**BcDNA:RE18604, FI06482p in Drosophila melanogaster [A1ZB80]**

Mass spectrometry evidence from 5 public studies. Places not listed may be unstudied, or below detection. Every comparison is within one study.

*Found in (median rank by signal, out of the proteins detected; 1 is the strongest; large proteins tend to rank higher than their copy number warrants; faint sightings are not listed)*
* prepupa — no. 1300 of 6900 (1 study)
* flight muscle — no. 780 of 2200 (1 study)
* testis — no. 1800 of 5700 (1 study)

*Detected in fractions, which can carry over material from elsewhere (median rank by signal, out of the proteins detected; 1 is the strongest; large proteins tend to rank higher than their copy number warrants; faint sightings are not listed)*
* L2-4 cells, membranes — no. 130 of 3900 (1 study)
* L2-4 cells, cytoplasm — no. 130 of 3300 (1 study)
* L2-4 cells, soluble nuclear extract — no. 160 of 3800 (1 study)
* L2-4 cells, chromatin — no. 270 of 3400 (1 study)
* L2-4 cells, final pellet — no. 300 of 3300 (1 study)

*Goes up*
* salm knockdown vs wild type, in indirect flight muscles of adult Drosophila melanogaster: 2.8-fold (n=2)

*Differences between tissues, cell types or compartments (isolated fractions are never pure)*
* jump muscle vs flight muscle, in Drosophila melanogaster: 2.1-fold higher (n=2)